== PGM2 – Phosphoglucomutase 2, Oryctolagus cuniculus [G1T616] ==

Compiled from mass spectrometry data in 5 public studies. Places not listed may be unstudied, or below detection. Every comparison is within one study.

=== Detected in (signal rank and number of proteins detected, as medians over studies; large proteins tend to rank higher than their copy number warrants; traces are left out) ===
heart left ventricle	no. 750 of 4300 (1 study)
seminal plasma	no. 260 of 390 (1 study)
liver	no. 540 of 800 (3 studies, 480 to 700)
liver (Oryctolagus cuniculus with Rabbit haemorrhagic disease virus)	no. 700 of 1200 (1 study)